== Striatin-4 (strn4) in Danio rerio ==

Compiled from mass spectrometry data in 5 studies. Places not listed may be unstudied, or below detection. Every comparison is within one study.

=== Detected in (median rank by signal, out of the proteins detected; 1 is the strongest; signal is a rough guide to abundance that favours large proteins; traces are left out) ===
  PAC2 cells — no. 1700 of 6400 (1 study)
  atrium — no. 2800 of 5300 (1 study)
  ventricle — no. 2700 of 5000 (1 study)
  embryo — no. 3800 of 7700 (1 study)
  larva — no. 3700 of 6000 (1 study)
  larval trunk — no. 4700 of 6800 (1 study)